## TROVE2 TROVE domain-containing protein, Gallus gallus

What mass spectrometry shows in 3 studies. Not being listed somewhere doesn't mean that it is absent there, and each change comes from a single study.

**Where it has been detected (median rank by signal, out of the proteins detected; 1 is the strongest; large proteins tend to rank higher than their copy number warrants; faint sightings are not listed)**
brain; rank 1700 of 6300 (1 study)
chondrogenic micromass culture; rank 1800 of 5900 (1 study)
midbrain; rank 2700 of 5800 (1 study)